# Homo sapiens BPIFC (BPI fold-containing family C protein)

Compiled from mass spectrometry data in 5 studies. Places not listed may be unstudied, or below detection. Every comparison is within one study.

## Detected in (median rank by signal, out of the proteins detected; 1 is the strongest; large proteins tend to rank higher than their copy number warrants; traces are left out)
* stratum corneum [#1500 of 3500 (1 study)]
* organotypic epidermis [#3300 of 6700 (1 study)]
* skin organoid epidermis [#4800 of 7100 (1 study)]

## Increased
* ancestral SARS-CoV-2 (3 days) vs not infected — human Calu-3 lung adenocarcinoma cells — 1.3-fold (n=3)
* abrocitinib 4 weeks vs before treatment, lesional skin — skin tape strips from adults with moderate-to-severe atopic dermatitis, abrocitinib arm — 1.5-fold (n=11)